== Large ribosomal subunit protein eL22 (RPL22), Macaca fascicularis ==

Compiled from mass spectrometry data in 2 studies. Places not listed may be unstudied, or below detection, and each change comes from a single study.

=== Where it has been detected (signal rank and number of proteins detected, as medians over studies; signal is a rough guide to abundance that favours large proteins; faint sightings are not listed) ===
• spinal cord | #2900 of 5200 (1 study)
• cerebral cortex | #3600 of 5300 (1 study)

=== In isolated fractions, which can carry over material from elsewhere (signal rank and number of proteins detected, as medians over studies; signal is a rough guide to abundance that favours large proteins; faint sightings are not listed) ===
• cerebral cortex, synaptosomes | #1200 of 7900 (1 study)